## Malate dehydrogenase (AaeL_AAEL008166) in Aedes aegypti

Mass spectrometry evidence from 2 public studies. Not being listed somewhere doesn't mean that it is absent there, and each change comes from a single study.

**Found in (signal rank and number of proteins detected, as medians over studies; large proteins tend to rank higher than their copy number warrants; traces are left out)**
• midgut  no. 28 of 2900 (1 study)
• Aag-2 cells  no. 110 of 1400 (1 study)
• Aag-2 cells (Aedes aegypti with Chikungunya virus)  no. 110 of 1300 (1 study)